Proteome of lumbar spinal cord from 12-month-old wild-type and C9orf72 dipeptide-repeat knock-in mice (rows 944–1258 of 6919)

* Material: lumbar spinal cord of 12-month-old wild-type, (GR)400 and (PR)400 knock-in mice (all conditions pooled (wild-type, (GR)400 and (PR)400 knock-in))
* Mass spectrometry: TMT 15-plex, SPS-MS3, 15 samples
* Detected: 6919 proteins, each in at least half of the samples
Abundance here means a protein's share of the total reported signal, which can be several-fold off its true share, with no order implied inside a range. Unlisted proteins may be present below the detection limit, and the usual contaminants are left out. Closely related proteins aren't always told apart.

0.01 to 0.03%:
* ATP-dependent translocase ABCB1 (Abcb1a/Abcb1b) [P21447]
* ATP-binding cassette sub-family E member 1 (Abce1) [P61222]
* Actin-binding LIM protein 1 (Ablim1) [Q8K4G5]
* Actin-binding LIM protein 2 (Ablim2) [Q8BL65]
* Active breakpoint cluster region-related protein (Abr) [Q5SSL4]
* Complex I assembly factor ACAD9, mitochondrial (Acad9) [Q8JZN5]
* Short/branched chain specific acyl-CoA dehydrogenase, mitochondrial (Acadsb) [Q9DBL1]
* Acyl-coenzyme A thioesterase 11 (Acot11) [Q8VHQ9]
* Long-chain-fatty-acid--CoA ligase 1 (Acsl1) [P41216]
* Fatty acid CoA ligase Acsl3 (Acsl3) [Q9CZW4]
* Alpha-actinin-1 (Actn1) [Q7TPR4]
* Alpha-centractin (Actr1a) [P61164]
* 2-aminoethanethiol dioxygenase (Ado) [Q6PDY2]
* Adenylosuccinate lyase (Adsl) [P54822]
* Acylglycerol kinase, mitochondrial (Agk) [Q9ESW4]
* Aflatoxin B1 aldehyde reductase member 2 (Akr7a2) [Q8CG76]
* Delta-aminolevulinic acid dehydratase (Alad) [P10518]
* Delta-1-pyrroline-5-carboxylate synthase (Aldh18a1) [Q9Z110]
* Delta-1-pyrroline-5-carboxylate dehydrogenase, mitochondrial (Aldh4a1) [Q8CHT0]
* AP-1 complex subunit gamma-1 (Ap1g1) [P22892]
* AP-1 complex subunit mu-1 (Ap1m1) [P35585]
* Amyloid-beta precursor protein (App) [P12023]
* ADP-ribosylation factor 5 (Arf5) [P84084]
* Rho GTPase-activating protein 1 (Arhgap1) [Q5FWK3]
* Armadillo repeat-containing protein 6 (Armc6) [Q8BNU0]
* Acid ceramidase (Asah1) [Q9WV54]
* Argininosuccinate lyase (Asl) [Q91YI0]
* ATPase family AAA domain-containing protein 3A (Atad3a) [Q925I1]
* Ubiquitin-like-conjugating enzyme ATG3 (Atg3) [Q9CPX6]
* ATP synthase F(0) complex subunit g, mitochondrial (Atp5mg) [Q9CPQ8]
* ATP synthase F(0) complex subunit j, mitochondrial (Atp5mj) [P56379]
* BAG family molecular chaperone regulator 3 (Bag3) [Q9JLV1]
* Large proline-rich protein BAG6 (Bag6) [Q9Z1R2]
* B-cell receptor-associated protein 31 (Bcap31) [Q61335]
* BRO1 domain-containing protein BROX (Brox) [Q8K2Q7]
* Serine/threonine-protein kinase BRSK1 (Brsk1) [Q5RJI5]
* Cell adhesion molecule 1 (Cadm1) [Q8R5M8]
* Cell adhesion molecule 2 (Cadm2) [Q8BLQ9]
* Calcium/calmodulin-dependent protein kinase type 1D (Camk1d) [Q8BW96]
* Calcium/calmodulin-dependent protein kinase kinase 1 (Camkk1) [Q8VBY2]
* Calmodulin-regulated spectrin-associated protein 3 (Camsap3) [Q80VC9]
* Adenylyl cyclase-associated protein 2 (Cap2) [Q9CYT6]
* Calpain-1 catalytic subunit (Capn1) [O35350]
* Calcium-regulated heat stable protein 1 (Carhsp1) [Q9CR86]
* Peripheral plasma membrane protein CASK (Cask) [O70589]
* Caveolae-associated protein 1 (Cavin1) [O54724]
* Hsp90 co-chaperone Cdc37 (Cdc37) [Q61081]
* Serine/threonine-protein kinase MRCK beta (Cdc42bpb) [Q7TT50]
* Cadherin-2 (Cdh2) [P15116]
* Centrosomal protein of 170 kDa (Cep170) [Q6A065]
* MICOS complex subunit Mic25 (Chchd6) [Q91VN4]
* Neural cell adhesion molecule L1-like protein (Chl1) [P70232]
* Charged multivesicular body protein 4b (Chmp4b) [Q9D8B3]
* Cysteine and histidine-rich domain-containing protein 1 (Chordc1) [Q9D1P4]
* CAP-Gly domain-containing linker protein 1 (Clip1) [Q922J3]
* ATP-dependent Clp protease proteolytic subunit, mitochondrial (Clpp) [O88696]
* N-acylneuraminate cytidylyltransferase (Cmas) [Q99KK2]
* Coatomer subunit alpha (Copa) [Q8CIE6]
* Coatomer subunit beta (Copb1) [Q9JIF7]
* Coatomer subunit gamma-1 (Copg1) [Q9QZE5]
* COP9 signalosome complex subunit 3 (Cops3) [O88543]
* COP9 signalosome complex subunit 6 (Cops6) [O88545]
* Ubiquinone biosynthesis protein COQ9, mitochondrial (Coq9) [Q8K1Z0]
* Coronin-1A (Coro1a) [O89053]
* Cytochrome c oxidase subunit 6C (Cox6c) [Q9CPQ1]
* Cytochrome c oxidase subunit 7C, mitochondrial (Cox7c) [P17665]
* Carboxypeptidase E (Cpe) [Q00493]
* Carnitine O-palmitoyltransferase 2, mitochondrial (Cpt2) [P52825]
* Quinone oxidoreductase (Cryz) [P47199]
* Exportin-2 (Cse1l) [Q9ERK4]
* C-terminal-binding protein 1 (Ctbp1) [O88712]
* Disheveled-associated activator of morphogenesis 2 (Daam2) [Q80U19]
* Drebrin-like protein (Dbnl) [Q62418]
* Serine/threonine-protein kinase DCLK1 (Dclk1) [Q9JLM8]
* Serine/threonine-protein kinase DCLK2 (Dclk2) [Q6PGN3]
* Spliceosome RNA helicase Ddx39b (Ddx39b) [Q9Z1N5]
* DNA fragmentation factor subunit alpha (Dffa) [O54786]
* Dehydrogenase/reductase SDR family member 1 (Dhrs1) [Q99L04]
* Disco-interacting protein 2 homolog A (Dip2a) [Q8BWT5]
* GTP-binding protein Di-Ras2 (Diras2) [Q5PR73]
* Dematin (Dmtn) [Q9WV69]
* DnaJ homolog subfamily A member 2 (Dnaja2) [Q9QYJ0]
* Inactive dipeptidyl peptidase 10 (Dpp10) [Q6NXK7]
* Dystrophin-related protein 2 (Drp2) [Q05AA6]
* Cytoplasmic dynein 1 light intermediate chain 2 (Dync1li2) [Q6PDL0]
* Ethylmalonyl-CoA decarboxylase (Echdc1) [Q9D9V3]
* Proteasome adapter and scaffold protein ECM29 (Ecpas) [Q6PDI5]
* Elongation factor 1-delta (Eef1d) [P57776]
* EH domain-containing protein 1 (Ehd1) [Q9WVK4]
* Eukaryotic translation initiation factor 2 subunit 3, X-linked (Eif2s3x) [Q9Z0N1]
* Eukaryotic translation initiation factor 3 subunit D (Eif3d) [O70194]
* Eukaryotic translation initiation factor 4B (Eif4b) [Q8BGD9]
* Eukaryotic translation initiation factor 4 gamma 3 (Eif4g3) [Q80XI3]
* Elongin-C (Eloc) [P83940]
* Embigin (Emb) [P21995]
* Echinoderm microtubule-associated protein-like 2 (Eml2) [Q7TNG5]
* Glycerophosphocholine cholinephosphodiesterase ENPP6 (Enpp6) [Q8BGN3]
* ERC protein 2 (Erc2) [Q6PH08]
* Endoplasmic reticulum resident protein 29 (Erp29) [P57759]
* Nuclease EXOG, mitochondrial (Exog) [Q8C163]
* Fatty acid-binding protein, heart (Fabp3) [P11404]
* Oxaloacetate tautomerase Fahd2a, mitochondrial (Fahd2a) [Q3TC72]
* Phenylalanine--tRNA ligase beta subunit (Farsb) [Q9WUA2]
* Fermitin family homolog 2 (Fermt2) [Q8CIB5]
* Fibrinogen alpha chain (Fga) [E9PV24]
* Fibrinogen beta chain (Fgb) [Q8K0E8]
* Peptidyl-prolyl cis-trans isomerase FKBP8 (Fkbp8) [O35465]
* Fibronectin (Fn1) [P11276]
* Glutamate carboxypeptidase 2 (Folh1) [O35409]
* Fibronectin type III and SPRY domain-containing protein 1 (Fsd1) [Q7TPM6]
* Stalled ribosome sensor GCN1 (Gcn1) [E9PVA8]
* Ganglioside-induced differentiation-associated protein 1 (Gdap1) [O88741]
* Ganglioside-induced differentiation-associated protein 1-like 1 (Gdap1l1) [Q8VE33]
* ATPase GET3 (Get3) [O54984]
* ARF GTPase-activating protein GIT1 (Git1) [Q68FF6]
* Glycine receptor subunit alpha-1 (Glra1) [Q64018]
* GMP synthase [glutamine-hydrolyzing] (Gmps) [Q3THK7]
* Guanine nucleotide-binding protein-like 1 (Gnl1) [P36916]
* Glycerol-3-phosphate dehydrogenase 1-like protein (Gpd1l) [Q3ULJ0]
* Neuronal membrane glycoprotein M6-b (Gpm6b) [P35803]
* Metabotropic glycine receptor (Gpr158) [Q8C419]
* Phospholipid hydroperoxide glutathione peroxidase GPX4 (Gpx4) [O70325]
* Glyoxylate reductase/hydroxypyruvate reductase (Grhpr) [Q91Z53]
* Glutathione reductase, mitochondrial (Gsr) [P47791]
* Hydroxyacylglutathione hydrolase, mitochondrial (Hagh) [Q99KB8]
* Hepatoma-derived growth factor (Hdgf) [P51859]
* Beta-hexosaminidase subunit alpha (Hexa) [P29416]
* 3-hydroxyisobutyryl-CoA hydrolase, mitochondrial (Hibch) [Q8QZS1]
* Hydroxymethylglutaryl-CoA lyase, mitochondrial (Hmgcl) [P38060]
* Non-histone chromosomal protein HMG-17 (Hmgn2) [P09602]
* Heme oxygenase 2 (Hmox2) [O70252]
* Heterogeneous nuclear ribonucleoproteins C1/C2 (Hnrnpc) [Q9Z204]
* Heterogeneous nuclear ribonucleoprotein D-like (Hnrnpdl) [Q9Z130]
* Heterogeneous nuclear ribonucleoprotein U-like protein 2 (Hnrnpul2) [Q00PI9]
* Very-long-chain 3-oxoacyl-CoA reductase (Hsd17b12) [O70503]
* Heat shock-related 70 kDa protein 2 (Hspa2) [P17156]
* Isoleucine--tRNA ligase, cytoplasmic (Iars1) [Q8BU30]
* Isopentenyl-diphosphate Delta-isomerase 1 (Idi1) [P58044]
* Immunoglobulin superfamily member 8 (Igsf8) [Q8R366]
* Interleukin enhancer-binding factor 3 (Ilf3) [Q9Z1X4]
* Inositol polyphosphate 1-phosphatase (Inpp1) [P49442]
* Inositol polyphosphate-4-phosphatase type I A (Inpp4a) [Q9EPW0]
* Importin-5 (Ipo5) [Q8BKC5]
* IST1 homolog (Ist1) [Q9CX00]
* Integrin beta-1 (Itgb1) [P09055]
* Junction plakoglobin (Jup) [Q02257]
* Lysine--tRNA ligase (Kars1) [Q99MN1]
* Voltage-gated potassium channel KCNC3 (Kcnc3) [Q63959]
* KH domain-containing, RNA-binding, signal transduction-associated protein 1 (Khdrbs1) [Q60749]
* Kininogen-1 (Kng1) [O08677]
* GTPase KRas (Kras) [P32883]
* Neural cell adhesion molecule L1 (L1cam) [P11627]
* Laminin subunit alpha-4 (Lama4) [P97927]
* LIM and SH3 domain protein 1 (Lasp1) [Q61792]
* Galectin-related protein (Lgalsl) [Q8VED9]
* Leucine-rich glioma-inactivated protein 1 (Lgi1) [Q9JIA1]
* Protein lin-7 homolog B (Lin7b) [O88951]
* Lethal(2) giant larvae protein homolog 1 (Llgl1) [Q80Y17]
* Leucine zipper protein 1 (Luzp1) [Q8R4U7]
* MAP kinase-activating death domain protein (Madd) [Q80U28]
* Mesencephalic astrocyte-derived neurotrophic factor (Manf) [Q9CXI5]
* Amine oxidase [flavin-containing] A (Maoa) [Q64133]
* Mitogen-activated protein kinase 10 (Mapk10) [Q61831]
* Microtubule-associated protein RP/EB family member 2 (Mapre2) [Q8R001]
* Methylcrotonoyl-CoA carboxylase beta chain, mitochondrial (Mccc2) [Q3ULD5]
* NAD-dependent malic enzyme, mitochondrial (Me2) [Q99KE1]
* Mitochondrial pyruvate carrier 2 (Mpc2) [Q9D023]
* 3-mercaptopyruvate sulfurtransferase (Mpst) [Q99J99]
* Mitochondrial carrier homolog 1 (Mtch1) [Q791T5]
* Mitochondrial carrier homolog 2 (Mtch2) [Q791V5]
* Metaxin-2 (Mtx2) [O88441]
* Murinoglobulin-1 (Mug1) [P28665]
* Unconventional myosin-Ic (Myo1c) [Q9WTI7]
* NEDD8-activating enzyme E1 regulatory subunit (Nae1) [Q8VBW6]
* ATP-dependent (S)-NAD(P)H-hydrate dehydratase (Naxd) [Q9CZ42]
* Neurobeachin (Nbea) [Q9EPN1]
* Neurocan core protein (Ncan) [P55066]
* Protein NDRG3 (Ndrg3) [Q9QYF9]
* Protein NDRG4 (Ndrg4) [Q8BTG7]
* NADH dehydrogenase [ubiquinone] 1 alpha subcomplex subunit 12 (Ndufa12) [Q7TMF3]
* NADH dehydrogenase [ubiquinone] 1 alpha subcomplex subunit 5 (Ndufa5) [Q9CPP6]
* NADH dehydrogenase [ubiquinone] 1 beta subcomplex subunit 6 (Ndufb6) [Q3UIU2]
* NADH dehydrogenase [ubiquinone] 1 beta subcomplex subunit 9 (Ndufb9) [Q9CQJ8]
* NADH dehydrogenase [ubiquinone] 1 subunit C2 (Ndufc2) [Q9CQ54]
* Cysteine desulfurase (Nfs1) [Q9Z1J3]
* Nidogen-2 (Nid2) [O88322]
* NmrA-like family domain-containing protein 1 (Nmral1) [Q8K2T1]
* Glycylpeptide N-tetradecanoyltransferase 1 (Nmt1) [O70310]
* Nucleolar and coiled-body phosphoprotein 1 (Nolc1) [E9Q5C9]
* Non-POU domain-containing octamer-binding protein (Nono) [Q99K48]
* Neuronal pentraxin-1 (Nptx1) [Q62443]
* NSFL1 cofactor p47 (Nsfl1c) [Q9CZ44]
* Nucleobindin-1 (Nucb1) [Q02819]
* Nuclear migration protein nudC (Nudc) [O35685]
* Nuclear transport factor 2 (Nutf2) [P61971]
* Mimecan (Ogn) [Q62000]
* UDP-N-acetylglucosamine--peptide N-acetylglucosaminyltransferase 110 kDa subunit (Ogt) [Q8CGY8]
* Oxysterol-binding protein 1 (Osbp) [Q3B7Z2]
* Proliferation-associated protein 2G4 (Pa2g4) [P50580]
* Platelet-activating factor acetylhydrolase IB subunit alpha2 (Pafah1b2) [Q61206]
* Phosphoenolpyruvate carboxykinase [GTP], mitochondrial (Pck2) [Q8BH04]
* Calmodulin regulator protein PCP4 (Pcp4) [P63054]
* Ethanolamine-phosphate cytidylyltransferase (Pcyt2) [Q922E4]
* Chronophin (Pdxp) [P60487]
* ATP-dependent 6-phosphofructokinase, liver type (Pfkl) [P12382]
* 6-phosphogluconolactonase (Pgls) [Q9CQ60]
* Phosphoacetylglucosamine mutase (Pgm3) [Q9CYR6]
* Prohibitin 1 (Phb1) [P67778]
* 14 kDa phosphohistidine phosphatase (Phpt1) [Q9DAK9]
* Phosphatidylinositol-binding clathrin assembly protein (Picalm) [Q7M6Y3]
* Peptidyl-prolyl cis-trans isomerase NIMA-interacting 1 (Pin1) [Q9QUR7]
* Plakophilin-4 (Pkp4) [Q68FH0]
* Phospholipase A-2-activating protein (Plaa) [P27612]
* Phosphomannomutase 1 (Pmm1) [O35621]
* Protein phosphatase 1 regulatory subunit 12A (Ppp1r12a) [Q9DBR7]
* Protein phosphatase 1 regulatory subunit 7 (Ppp1r7) [Q3UM45]
* Palmitoyl-protein thioesterase 1 (Ppt1) [O88531]
* 5'-AMP-activated protein kinase catalytic subunit alpha-1 (Prkaa1) [Q5EG47]
* Protein kinase C alpha type (Prkca) [P20444]
* Protein kinase C epsilon type (Prkce) [P16054]
* Proline-rich transmembrane protein 2 (Prrt2) [E9PUL5]
* 26S proteasome non-ATPase regulatory subunit 3 (Psmd3) [P14685]
* 26S proteasome non-ATPase regulatory subunit 5 (Psmd5) [Q8BJY1]
* Prostaglandin E synthase 2 (Ptges2) [Q8BWM0]
* Prostaglandin reductase 2 (Ptgr2) [Q8VDQ1]
* KH domain-containing RNA-binding protein QKI (Qki) [Q9QYS9]
* Ras-related protein Rab-11B (Rab11b/Rab11a) [P46638]
* Rab11 family-interacting protein 5 (Rab11fip5) [Q8R361]
* Ras-related protein Rab-35 (Rab35) [Q6PHN9]
* UV excision repair protein RAD23 homolog B (Rad23b) [P54728]
* Ran GTPase-activating protein 1 (Rangap1) [P46061]
* Rap1 GTPase-activating protein 1 (Rap1gap) [A2ALS5]
* Ras GTPase-activating protein 3 (Rasa3) [Q60790]
* Ras-specific guanine nucleotide-releasing factor 1 (Rasgrf1) [P27671]
* Ras-specific guanine nucleotide-releasing factor 2 (Rasgrf2) [P70392]
* Serine hydrolase RBBP9 (Rbbp9) [O88851]
* Reticulocalbin-2 (Rcn2) [Q8BP92]
* Radixin (Rdx) [P26043]
* RAB11-binding protein RELCH (Relch) [Q148V7]
* Mitochondrial Rho GTPase 1 (Rhot1) [Q8BG51]
* Large ribosomal subunit protein uL16 (Rpl10/Rpl10l) [Q6ZWV3]
* Large ribosomal subunit protein eL13 (Rpl13) [P47963]
* Large ribosomal subunit protein eL19 (Rpl19) [P84099]
* Large ribosomal subunit protein uL23 (Rpl23a) [P62751]
* Large ribosomal subunit protein eL34 (Rpl34) [Q9D1R9]
* Large ribosomal subunit protein uL2 (Rpl8) [P62918]
* Large ribosomal subunit protein uL6 (Rpl9) [P51410]
* Dolichyl-diphosphooligosaccharide--protein glycosyltransferase subunit 1 (Rpn1) [Q91YQ5]
* Small ribosomal subunit protein eS10 (Rps10) [P63325]
* Small ribosomal subunit protein uS8 (Rps15a) [P62245]
* Small ribosomal subunit protein eS17 (Rps17) [P63276]
* Small ribosomal subunit protein uS4 (Rps9) [Q6ZWN5]
* RNA-splicing ligase RtcB homolog (Rtcb) [Q99LF4]
* Ryanodine receptor 2 (Ryr2) [E9Q401]
* Myotubularin-related protein 5 (Sbf1) [Q6ZPE2]
* Secretory carrier-associated membrane protein 1 (Scamp1) [Q8K021]
* Secretogranin-2 (Scg2) [Q03517]
* Sodium channel protein type 9 subunit alpha (Scn9a) [Q62205]
* Secernin-3 (Scrn3) [Q3TMH2]
* SEC14-like protein 2 (Sec14l2) [Q99J08]
* Vesicle-trafficking protein SEC22b (Sec22b) [O08547]
* Methanethiol oxidase (Selenbp1/Selenbp2) [P17563]
* Neuronal-specific septin-3 (Septin3) [Q9Z1S5]
* Serine protease inhibitor A3K (Serpina3k) [P07759]
* Histone-lysine N-methyltransferase SETD7 (Setd7) [Q8VHL1]
* Splicing factor, proline- and glutamine-rich (Sfpq) [Q8VIJ6]
* Adapter Sh3bgrl (Sh3bgrl) [Q9JJU8]
* SH3 domain-binding glutamic acid-rich-like protein 3 (Sh3bgrl3) [Q91VW3]
* Serine/threonine-protein kinase SIK3 (Sik3) [Q6P4S6]
* Tricarboxylate transport protein, mitochondrial (Slc25a1) [Q8JZU2]
* Long-chain fatty acid transport protein 4 (Slc27a4) [Q91VE0]
* Choline transporter-like protein 2 (Slc44a2) [Q8BY89]
* Sodium/hydrogen exchanger 1 (Slc9a1) [Q61165]
* Structural maintenance of chromosomes protein 1A (Smc1a) [Q9CU62]
* Son of sevenless homolog 1 (Sos1) [Q62245]
* Spartin (Spart) [Q8R1X6]
* Signal transducing adapter molecule 1 (Stam) [P70297]
* Serine/threonine-protein kinase 38-like (Stk38l) [Q7TSE6]
* Syntaxin-12 (Stx12) [Q9ER00]
* Syntaxin-binding protein 3 (Stxbp3) [Q60770]
* Syntaxin-binding protein 6 (Stxbp6) [Q8R3T5]
* Heterogeneous nuclear ribonucleoprotein Q (Syncrip) [Q7TMK9]
* Synaptotagmin-1 (Syt1) [P46096]
* Transgelin (Tagln) [P37804]
* Transgelin-2 (Tagln2) [Q9WVA4]
* TAR DNA-binding protein 43 (Tardbp) [Q921F2]
* TBC1 domain family member 17 (Tbc1d17) [Q8BYH7]
* Acyl-coenzyme A thioesterase THEM4 (Them4) [Q3UUI3]
* Thimet oligopeptidase (Thop1) [Q8C1A5]
* Thy-1 membrane glycoprotein (Thy1) [P01831]
* Mitochondrial import inner membrane translocase subunit TIM44 (Timm44) [O35857]
* Tropomodulin-2 (Tmod2) [Q9JKK7]
* Toll-interacting protein (Tollip) [Q9QZ06]
* Mitochondrial import receptor subunit TOM34 (Tomm34) [Q9CYG7]
* Tumor protein D54 (Tpd52l2) [Q9CYZ2]
* TNF receptor-associated factor 3 (Traf3) [Q60803]
* Transcription intermediary factor 1-beta (Trim28) [Q62318]
* Twinfilin-1 (Twf1) [Q91YR1]
* Ubiquitin-conjugating enzyme E2 L3 (Ube2l3) [P68037]
* Ubiquitin-like protein 4A (Ubl4a) [P21126]
* Ubiquitin-like domain-containing CTD phosphatase 1 (Ublcp1) [Q8BGR9]
* Ubiquilin-1 (Ubqln1) [Q8R317]
* UDP-glucose:glycoprotein glucosyltransferase 1 (Uggt1) [Q6P5E4]
* Ubiquitin carboxyl-terminal hydrolase 14 (Usp14) [Q9JMA1]
* Ubiquitin carboxyl-terminal hydrolase 7 (Usp7) [Q6A4J8]
* Prefoldin subunit 3 (Vbp1) [P61759]
* Deubiquitinating protein VCPIP1 (Vcpip1) [Q8CDG3]
* Intermembrane lipid transfer protein VPS13C (Vps13c) [Q8BX70]
* Vacuolar protein sorting-associated protein VTA1 homolog (Vta1) [Q9CR26]
* WASH complex subunit 2 (Washc2) [Q6PGL7]
* WD repeat-containing protein 37 (Wdr37) [Q8CBE3]
* Serine/threonine-protein kinase WNK1 (Wnk1) [P83741]
* 14-3-3 protein beta/alpha (Ywhab) [Q9CQV8]
* 14-3-3 protein eta (Ywhah) [P68510]
* Zinc finger C2HC domain-containing protein 1A (Zc2hc1a) [Q8BJH1]